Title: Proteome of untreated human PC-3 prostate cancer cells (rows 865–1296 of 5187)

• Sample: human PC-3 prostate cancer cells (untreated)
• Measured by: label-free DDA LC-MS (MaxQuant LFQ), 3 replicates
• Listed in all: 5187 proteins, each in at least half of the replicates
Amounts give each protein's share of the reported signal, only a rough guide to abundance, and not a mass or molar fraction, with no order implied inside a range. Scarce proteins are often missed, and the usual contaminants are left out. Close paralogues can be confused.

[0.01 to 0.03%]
• A0A096LPI6
• AAAS Aladin
• ABCD3 ATP-binding cassette sub-family D member 3
• ABCF1 ATP-binding cassette sub-family F member 1
• ABCF2 ATP-binding cassette sub-family F member 2
• ABHD10 Palmitoyl-protein thioesterase ABHD10, mitochondrial
• ABHD14B Putative protein-lysine deacylase ABHD14B
• ACAA1 3-ketoacyl-CoA thiolase, peroxisomal
• ACACA Acetyl-CoA carboxylase 1
• ACADM Medium-chain specific acyl-CoA dehydrogenase, mitochondrial
• ACOX1 Peroxisomal acyl-coenzyme A oxidase 1
• ACP1 Low molecular weight phosphotyrosine protein phosphatase
• ACSL4 Long-chain-fatty-acid--CoA ligase 4
• ACTBL2 Beta-actin-like protein 2
• ACTL6A Actin-like protein 6A
• ACTR1A Alpha-centractin
• ADSL Adenylosuccinate lyase
• AGK Acylglycerol kinase, mitochondrial
• AGPS Alkyldihydroxyacetonephosphate synthase, peroxisomal
• AGR2 Anterior gradient protein 2 homolog
• AHNAK2 Protein AHNAK2
• AK1 Adenylate kinase isoenzyme 1
• AK4 Adenylate kinase 4, mitochondrial
• ALDH1A1 Aldehyde dehydrogenase 1A1
• ALDH3A2 Aldehyde dehydrogenase family 3 member A2
• ANP32E Acidic leucine-rich nuclear phosphoprotein 32 family member E
• AP1B1 AP-1 complex subunit beta-1
• AP1G1 AP-1 complex subunit gamma-1
• AP1M1 AP-1 complex subunit mu-1
• AP2A2 AP-2 complex subunit alpha-2
• AP3B1 AP-3 complex subunit beta-1
• AP3D1 AP-3 complex subunit delta-1
• APOBEC3C DNA dC->dU-editing enzyme APOBEC-3C
• ARHGAP29 Rho GTPase-activating protein 29
• ARL8A ADP-ribosylation factor-like protein 8A
• ARPC3 Actin-related protein 2/3 complex subunit 3
• ARPC5 Actin-related protein 2/3 complex subunit 5
• ATP13A1 Endoplasmic reticulum transmembrane helix translocase
• ATP2B1 Plasma membrane calcium-transporting ATPase 1
• ATP5F1D ATP synthase F(1) complex subunit delta, mitochondrial
• ATP6V1B2 V-type proton ATPase subunit B, brain isoform
• BAG3 BAG family molecular chaperone regulator 3
• BAG6 Large proline-rich protein BAG6
• BANF1 Barrier-to-autointegration factor
• BCLAF1 Bcl-2-associated transcription factor 1
• BLVRA Biliverdin reductase A
• BMS1 Ribosome biogenesis protein BMS1 homolog
• BPNT1 3'(2'),5'-bisphosphate nucleotidase 1
• BRIX1 Ribosome biogenesis protein BRX1 homolog
• BSG Basigin
• BZW2 eIF5-mimic protein 1
• C11orf68 UPF0696 protein C11orf68
• CAB39 Calcium-binding protein 39
• CAMK2D Calcium/calmodulin-dependent protein kinase type II subunit delta
• CAMK2G Calcium/calmodulin-dependent protein kinase type II subunit gamma
• CAPZA2 F-actin-capping protein subunit alpha-2
• CARM1 Histone-arginine methyltransferase CARM1
• CAST Calpastatin
• CAV1 Caveolin-1
• CBX3 Chromobox protein homolog 3
• CCDC6 Coiled-coil domain-containing protein 6
• CD2AP CD2-associated protein
• CD59 CD59 glycoprotein
• CDC5L Cell division cycle 5-like protein
• CDCP1 CUB domain-containing protein 1
• CDV3 Protein CDV3 homolog
• CEP170 Centrosomal protein of 170 kDa
• CHMP4B Charged multivesicular body protein 4b
• CHORDC1 Cysteine and histidine-rich domain-containing protein 1
• CLINT1 Clathrin interactor 1
• CLTA Clathrin light chain A
• CLTB Clathrin light chain B
• CNN3 Calponin-3
• COL6A2 Collagen alpha-2(VI) chain
• COLGALT1 Procollagen galactosyltransferase 1
• COPE Coatomer subunit epsilon
• COPS2 COP9 signalosome complex subunit 2
• CORO1B Coronin-1B
• COX5A Cytochrome c oxidase subunit 5A, mitochondrial
• COX5B Cytochrome c oxidase subunit 5B, mitochondrial
• CPOX Oxygen-dependent coproporphyrinogen-III oxidase, mitochondrial
• CPT1A Carnitine O-palmitoyltransferase 1, liver isoform
• CROCC Rootletin
• CRYZ Quinone oxidoreductase
• CSDE1 Cold shock domain-containing protein E1
• CSNK2A1/CSNK2A3 Casein kinase II subunit alpha
• CSNK2A2 Casein kinase II subunit alpha'
• CTH Cystathionine gamma-lyase
• CYB5B Cytochrome b5 type B
• CYB5R1 NADH-cytochrome b5 reductase 1
• CYC1 Cytochrome c1, heme protein, mitochondrial
• CYFIP1 Cytoplasmic FMR1-interacting protein 1
• DCPS m7GpppX diphosphatase
• DCTN2 Dynactin subunit 2
• DDAH1 N(G),N(G)-dimethylarginine dimethylaminohydrolase 1
• DDT/DDTL D-dopachrome decarboxylase
• DDX19B ATP-dependent RNA helicase DDX19B
• DDX23 Probable ATP-dependent RNA helicase DDX23
• DDX27 Probable ATP-dependent RNA helicase DDX27
• DDX39A ATP-dependent RNA helicase DDX39A
• DDX42 ATP-dependent RNA helicase DDX42
• DDX46 Probable ATP-dependent RNA helicase DDX46
• DHRS7 Dehydrogenase/reductase SDR family member 7
• DIS3 Exosome complex exonuclease RRP44
• DNAJB11 DnaJ homolog subfamily B member 11
• DNM1L Dynamin-1-like protein
• DPP9 Dipeptidyl peptidase 9
• DPYSL3 Dihydropyrimidinase-related protein 3
• DYNC1LI1 Cytoplasmic dynein 1 light intermediate chain 1
• DYNC1LI2 Cytoplasmic dynein 1 light intermediate chain 2
• DYSF Dysferlin
• ECH1 Delta(3,5)-Delta(2,4)-dienoyl-CoA isomerase, mitochondrial
• ECI1 Enoyl-CoA delta isomerase 1, mitochondrial
• ECI2 Enoyl-CoA delta isomerase 2
• ECPAS Proteasome adapter and scaffold protein ECM29
• EDC4 Enhancer of mRNA-decapping protein 4
• EEF1E1 Eukaryotic translation elongation factor 1 epsilon-1
• EIF3H Eukaryotic translation initiation factor 3 subunit H
• EIF3J Eukaryotic translation initiation factor 3 subunit J
• EIF3M Eukaryotic translation initiation factor 3 subunit M
• EIF4H Eukaryotic translation initiation factor 4H
• ENAH Protein enabled homolog
• EWSR1 RNA-binding protein EWS
• EXOC4 Exocyst complex component 4
• F8W031 DUF3456 domain-containing protein
• FAM120A Constitutive coactivator of PPAR-gamma-like protein 1
• FDPS Farnesyl pyrophosphate synthase
• FDXR NADPH:adrenodoxin oxidoreductase, mitochondrial
• FLOT1 Flotillin-1
• FLOT2 Flotillin-2
• G3BP2 Ras GTPase-activating protein-binding protein 2
• GALNT2 Polypeptide N-acetylgalactosaminyltransferase 2
• GLRX3 Glutaredoxin-3
• GLS Glutaminase kidney isoform, mitochondrial
• GNAS Guanine nucleotide-binding protein G(s) subunit alpha isoforms XLas
• GNL3 Guanine nucleotide-binding protein-like 3
• GNPDA1 Glucosamine-6-phosphate deaminase 1
• GOLGA3 Golgin subfamily A member 3
• GOLGB1 Golgin subfamily B member 1
• GPS1 COP9 signalosome complex subunit 1
• GSN Gelsolin
• GSR Glutathione reductase, mitochondrial
• GSS Glutathione synthetase
• GSTM3 Glutathione S-transferase Mu 3
• GTPBP4 GTP-binding protein 4
• HCFC1 Host cell factor 1
• HDAC1 Histone deacetylase 1
• HDGFL2 Hepatoma-derived growth factor-related protein 2
• HERC4 Probable E3 ubiquitin-protein ligase HERC4
• HIBADH 3-hydroxyisobutyrate dehydrogenase, mitochondrial
• HINT1 Adenosine 5'-monophosphoramidase HINT1
• HMGB3 High mobility group protein B3
• HMGN2 Non-histone chromosomal protein HMG-17
• HNRNPDL Heterogeneous nuclear ribonucleoprotein D-like
• IDE Insulin-degrading enzyme
• IDH3B Isocitrate dehydrogenase [NAD] subunit beta, mitochondrial
• IMPA1 Inositol monophosphatase 1
• IVD Isovaleryl-CoA dehydrogenase, mitochondrial
• JPT1 Jupiter microtubule associated homolog 1
• LACTB2 Endoribonuclease LACTB2
• LAMP1 Lysosome-associated membrane glycoprotein 1
• LAMP2 Lysosome-associated membrane glycoprotein 2
• LARP1 La-related protein 1
• LCP1 Plastin-2
• LRBA Lipopolysaccharide-responsive and beige-like anchor protein
• LUC7L2 Putative RNA-binding protein Luc7-like 2
• MACROH2A2 Core histone macro-H2A.2
• MAGOHB/MAGOH Protein mago nashi homolog 2
• MAP2K1 Dual specificity mitogen-activated protein kinase kinase 1
• MAP2K2 Dual specificity mitogen-activated protein kinase kinase 2
• MAT2B Methionine adenosyltransferase 2 subunit beta
• MAVS Mitochondrial antiviral-signaling protein
• MBNL1 Muscleblind-like protein 1
• MCM2 DNA replication licensing factor MCM2
• MCTS1 Malignant T-cell-amplified sequence 1
• ME1 NADP-dependent malic enzyme
• MGLL Monoglyceride lipase
• MIF Macrophage migration inhibitory factor
• MPRIP Myosin phosphatase Rho-interacting protein
• MTAP S-methyl-5'-thioadenosine phosphorylase
• MYO6 Unconventional myosin-VI
• NANS N-acetylneuraminate-9-phosphate synthase
• NAP1L4 Nucleosome assembly protein 1-like 4
• NAPA Alpha-soluble NSF attachment protein
• NAXE NAD(P)H-hydrate epimerase
• NCKAP1 Nck-associated protein 1
• NDUFA9 NADH dehydrogenase [ubiquinone] 1 alpha subcomplex subunit 9, mitochondrial
• NDUFAB1 Acyl carrier protein, mitochondrial
• NDUFS2 NADH dehydrogenase [ubiquinone] iron-sulfur protein 2, mitochondrial
• NDUFS3 NADH dehydrogenase [ubiquinone] iron-sulfur protein 3, mitochondrial
• NHERF2 Na(+)/H(+) exchange regulatory cofactor NHE-RF2
• NIT2 Omega-amidase NIT2
• NLN Neurolysin, mitochondrial
• NNMT Nicotinamide N-methyltransferase
• NOMO1 BOS complex subunit NOMO1
• NOP2 28S rRNA (cytosine(4447)-C(5))-methyltransferase
• NPLOC4 Nuclear protein localization protein 4 homolog
• NT5C2 Cytosolic purine 5'-nucleotidase
• NUDCD1 NudC domain-containing protein 1
• NUP133 Nuclear pore complex protein Nup133
• NUP153 Nuclear pore complex protein Nup153
• NUP214 Nuclear pore complex protein Nup214
• NUP98 Nuclear pore complex protein Nup98-Nup96
• OAT Ornithine aminotransferase, mitochondrial
• OGFR Opioid growth factor receptor
• OSBP Oxysterol-binding protein 1
• OXSR1 Serine/threonine-protein kinase OSR1
• PCNP PEST proteolytic signal-containing nuclear protein
• PCYOX1 Prenylcysteine oxidase 1
• PDAP1 28 kDa heat- and acid-stable phosphoprotein
• PDCD11 Protein RRP5 homolog
• PDLIM7 PDZ and LIM domain protein 7
• PDS5A Sister chromatid cohesion protein PDS5 homolog A
• PDXK Pyridoxal kinase
• PES1 Pescadillo homolog
• PFAS Phosphoribosylformylglycinamidine synthase
• PFDN1 Prefoldin subunit 1
• PFDN2 Prefoldin subunit 2
• PFDN6 Prefoldin subunit 6
• PFKM ATP-dependent 6-phosphofructokinase, muscle type
• PFN2 Profilin-2
• PGAM5 Serine/threonine-protein phosphatase PGAM5, mitochondrial
• PGM3 Phosphoacetylglucosamine mutase
• PGM5 Phosphoglucomutase-like protein 5
• PGRMC1 Membrane-associated progesterone receptor component 1
• PITPNB Phosphatidylinositol transfer protein beta isoform
• PLOD2 Procollagen-lysine,2-oxoglutarate 5-dioxygenase 2
• PNN Pinin
• PNPLA6 Patatin-like phospholipase domain-containing protein 6
• PNPO Pyridoxine-5'-phosphate oxidase
• PODXL Podocalyxin
• POLR2B DNA-directed RNA polymerase II subunit RPB2
• POP1 Ribonucleases P/MRP protein subunit POP1
• PPA2 Inorganic pyrophosphatase 2, mitochondrial
• PPIF Peptidyl-prolyl cis-trans isomerase F, mitochondrial
• PPM1G Protein phosphatase 1G
• PPME1 Protein phosphatase methylesterase 1
• PPP2CA Serine/threonine-protein phosphatase 2A catalytic subunit alpha isoform
• PRKAR2A cAMP-dependent protein kinase type II-alpha regulatory subunit
• PRPF31 U4/U6 small nuclear ribonucleoprotein Prp31
• PRPF6 Pre-mRNA-processing factor 6
• PRPS1 Ribose-phosphate pyrophosphokinase 1
• PSMB3 Proteasome subunit beta type-3
• PSMB6 Proteasome subunit beta type-6
• PSMB7 Proteasome subunit beta type-7
• PSMD14 26S proteasome non-ATPase regulatory subunit 14
• PSMD4 26S proteasome non-ATPase regulatory subunit 4
• PSMD5 26S proteasome non-ATPase regulatory subunit 5
• PSMD8 26S proteasome non-ATPase regulatory subunit 8
• PTCD1 Pentatricopeptide repeat-containing protein 1, mitochondrial
• PTCD3 Small ribosomal subunit protein mS39
• PTGES2 Prostaglandin E synthase 2
• PTPN11 Tyrosine-protein phosphatase non-receptor type 11
• RAB14 Ras-related protein Rab-14
• RAB2A Ras-related protein Rab-2A
• RAB5C Ras-related protein Rab-5C
• RANBP3 Ran-binding protein 3
• RBBP7 Histone-binding protein RBBP7
• RBM12 RNA-binding protein 12
• RBM39 RNA-binding protein 39
• RBM8A RNA-binding protein 8A
• RCC2 Protein RCC2
• RDH11 Retinol dehydrogenase 11
• RER1 Protein RER1
• RHOA Transforming protein RhoA
• RNPEP Aminopeptidase B
• ROCK2 Rho-associated protein kinase 2
• RPA1 Replication protein A 70 kDa DNA-binding subunit
• RPRD1B Regulation of nuclear pre-mRNA domain-containing protein 1B
• RPS21 Small ribosomal subunit protein eS21
• RRP12 RRP12-like protein
• RRP1B Ribosomal RNA processing protein 1 homolog B
• RTN3 Reticulon-3
• S100A16 Protein S100-A16
• SACM1L Phosphatidylinositol-3-phosphatase SAC1
• SAFB Scaffold attachment factor B1
• SAMHD1 Deoxynucleoside triphosphate triphosphohydrolase SAMHD1
• SART1 U4/U6.U5 tri-snRNP-associated protein 1
• SART3 Spliceosome associated factor 3, U4/U6 recycling protein
• SCAMP3 Secretory carrier-associated membrane protein 3
• SCCPDH Saccharopine dehydrogenase-like oxidoreductase
• SCFD1 Sec1 family domain-containing protein 1
• SEC63 Translocation protein SEC63 homolog
• SERPINB1 Leukocyte elastase inhibitor
• SF3A3 Splicing factor 3A subunit 3
• SFXN1 Sideroflexin-1
• SGPL1 Sphingosine-1-phosphate lyase 1
• SH3BGRL3 SH3 domain-binding glutamic acid-rich-like protein 3
• SLC16A3 Monocarboxylate transporter 4
• SLC25A1 Tricarboxylate transport protein, mitochondrial
• SLC25A11 Mitochondrial 2-oxoglutarate/malate carrier protein
• SLC25A12 Electrogenic aspartate/glutamate antiporter SLC25A12, mitochondrial
• SLC25A13 Electrogenic aspartate/glutamate antiporter SLC25A13, mitochondrial
• SLC25A24 Mitochondrial adenyl nucleotide antiporter SLC25A24
• SLC7A5 Large neutral amino acids transporter small subunit 1
• SMARCAD1 SWI/SNF-related matrix-associated actin-dependent regulator of chromatin subfamily A containing DEAD/H box 1
• SMARCC2 SWI/SNF complex subunit SMARCC2
• SMCHD1 Structural maintenance of chromosomes flexible hinge domain-containing protein 1
• SNRNP40 U5 small nuclear ribonucleoprotein 40 kDa protein
• SNRPA U1 small nuclear ribonucleoprotein A
• SNRPA1 U2 small nuclear ribonucleoprotein A'
• SNRPE Small nuclear ribonucleoprotein E
• SNX1 Sorting nexin-1
• SNX2 Sorting nexin-2
• SNX6 Sorting nexin-6
• SRP54 Signal recognition particle subunit SRP54
• SRPRA Signal recognition particle receptor subunit alpha
• SRPRB Signal recognition particle receptor subunit beta
• SRRT Serrate RNA effector molecule homolog
• SSBP1 Single-stranded DNA-binding protein, mitochondrial
• SSR1 Translocon-associated protein subunit alpha
• STAU1 Double-stranded RNA-binding protein Staufen homolog 1
• STMN1 Stathmin
• STT3B Dolichyl-diphosphooligosaccharide--protein glycosyltransferase subunit STT3B
• SUCLA2 Succinate--CoA ligase [ADP-forming] subunit beta, mitochondrial
• SUCLG1 Succinate--CoA ligase [ADP/GDP-forming] subunit alpha, mitochondrial
• SUCLG2 Succinate--CoA ligase [GDP-forming] subunit beta, mitochondrial
• SUMO1 Small ubiquitin-related modifier 1
• SUPV3L1 ATP-dependent RNA helicase SUPV3L1, mitochondrial
• TBL1XR1 F-box-like/WD repeat-containing protein TBL1XR1
• TCOF1 Treacle protein
• TFAM Transcription factor A, mitochondrial
• THUMPD1 THUMP domain-containing protein 1
• TMED9 Transmembrane emp24 domain-containing protein 9
• TMEM43 Transmembrane protein 43
• TMOD3 Tropomodulin-3
• TMPO Lamina-associated polypeptide 2, isoform alpha
• TMSB4X Thymosin beta-4
• TNKS1BP1 182 kDa tankyrase-1-binding protein
• TNPO3 Transportin-3
• TOMM34 Mitochondrial import receptor subunit TOM34
• TOMM40 Mitochondrial import receptor subunit TOM40 homolog
• TP53BP1 TP53-binding protein 1
• TPP1 Tripeptidyl-peptidase 1
• TPP2 Tripeptidyl-peptidase 2
• TRAM1 Translocating chain-associated membrane protein 1
• TRMT10C tRNA methyltransferase 10 homolog C
• TTLL12 Tubulin--tyrosine ligase-like protein 12
• TUBA4A Tubulin alpha-4A chain
• TUBB3 Tubulin beta-3 chain
• TWF1 Twinfilin-1
• TXNDC17 Thioredoxin domain-containing protein 17
• U2SURP U2 snRNP-associated SURP motif-containing protein
• UBA2 SUMO-activating enzyme subunit 2
• UBAP2L Ubiquitin-associated protein 2-like
• UBQLN1 Ubiquilin-1
• UBQLN2 Ubiquilin-2
• UBTF Nucleolar transcription factor 1
• UCHL3 Ubiquitin carboxyl-terminal hydrolase isozyme L3
• USP7 Ubiquitin carboxyl-terminal hydrolase 7
• USP9X Ubiquitin carboxyl-terminal hydrolase 9X
• VAPB Vesicle-associated membrane protein-associated protein B/C
• VASP Vasodilator-stimulated phosphoprotein
• VBP1 Prefoldin subunit 3
• VDAC3 Non-selective voltage-gated ion channel VDAC3
• VPS26A Vacuolar protein sorting-associated protein 26A
• VPS29 Vacuolar protein sorting-associated protein 29
• VPS4B Vacuolar protein sorting-associated protein 4B
• WDR36 WD repeat-containing protein 36
• XPO7 Exportin-7
• XPOT Exportin-T
• YWHAH 14-3-3 protein eta
• ZEB1 Zinc finger E-box-binding homeobox 1
• ZW10 Centromere/kinetochore protein zw10 homolog

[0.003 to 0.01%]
• ABCF3 ATP-binding cassette sub-family F member 3
• AIP AH receptor-interacting protein
• ALDH1B1 Aldehyde dehydrogenase X, mitochondrial
• ALDH4A1 Delta-1-pyrroline-5-carboxylate dehydrogenase, mitochondrial
• ATP6V1C1 V-type proton ATPase subunit C 1
• ATXN10 Ataxin-10
• BUB3 Mitotic checkpoint protein BUB3
• BYSL Bystin
• CCAR1 Cell division cycle and apoptosis regulator protein 1
• CCDC51 Mitochondrial potassium channel
• CELF1 CUGBP Elav-like family member 1
• CHCHD3 MICOS complex subunit MIC19
• DAP3 Small ribosomal subunit protein mS29
• DDX24 ATP-dependent RNA helicase DDX24
• DDX54 ATP-dependent RNA helicase DDX54
• DENR Density-regulated protein
• DHRS4 Dehydrogenase/reductase SDR family member 4
• DNAJA1 DnaJ homolog subfamily A member 1
• DYNLRB1/DYNLRB2 Dynein light chain roadblock-type 1
• EBNA1BP2 Probable rRNA-processing protein EBP2
• EIF2B4 Translation initiation factor eIF2B subunit delta
• EMSY BRCA2-interacting transcriptional repressor EMSY
• ENSA Alpha-endosulfine
• ERGIC1 Endoplasmic reticulum-Golgi intermediate compartment protein 1
• ERLIN2 Erlin-2
• ESYT2 Extended synaptotagmin-2
• FAH Fumarylacetoacetase
• GBA2 Non-lysosomal glucosylceramidase
• GFM1 Elongation factor G, mitochondrial
• GMFB Glia maturation factor beta
• GMPPB Mannose-1-phosphate guanylyltransferase catalytic subunit beta
• GRB2 Growth factor receptor-bound protein 2
• HACD3 Very-long-chain (3R)-3-hydroxyacyl-CoA dehydratase 3
• IGF2BP3 Insulin-like growth factor 2 mRNA-binding protein 3
• KLC2 Kinesin light chain 2
• MAPK1 Mitogen-activated protein kinase 1
• NAA50 N-alpha-acetyltransferase 50
• NSDHL Sterol-4-alpha-carboxylate 3-dehydrogenase, decarboxylating
• NUCB1 Nucleobindin-1
• PDCD10 Programmed cell death protein 10
• PDPR Pyruvate dehydrogenase phosphatase regulatory subunit, mitochondrial
• PFDN5 Prefoldin subunit 5
• PFKFB2 6-phosphofructo-2-kinase/fructose-2,6-bisphosphatase 2
• PGM2 Phosphopentomutase
• PIN1 Peptidyl-prolyl cis-trans isomerase NIMA-interacting 1
• PLCXD3 PI-PLC X domain-containing protein 3
• PLOD1 Procollagen-lysine,2-oxoglutarate 5-dioxygenase 1
• PREP Prolyl endopeptidase
• PRPF4 U4/U6 small nuclear ribonucleoprotein Prp4
• PRPF40A Pre-mRNA-processing factor 40 homolog A
• PTK2 Focal adhesion kinase 1
• PTPN23 Tyrosine-protein phosphatase non-receptor type 23
• REXO2 Oligoribonuclease, mitochondrial
• RO60 RNA-binding protein RO60
• RRAS Ras-related protein R-Ras
• S100P Protein S100-P
• SAE1 SUMO-activating enzyme subunit 1
• SDF4 45 kDa calcium-binding protein
• SON Protein SON
• SRSF9 Serine/arginine-rich splicing factor 9
• SYNJ2BP Synaptojanin-2-binding protein
• TIA1 Cytotoxic granule associated RNA binding protein TIA1
• TIMM13 Mitochondrial import inner membrane translocase subunit Tim13
• TIPRL TIP41-like protein
• TKFC Triokinase/FMN cyclase
• TRIP13 Pachytene checkpoint protein 2 homolog
• UBE2Z Ubiquitin-conjugating enzyme E2 Z
• UFL1 E3 UFM1-protein ligase 1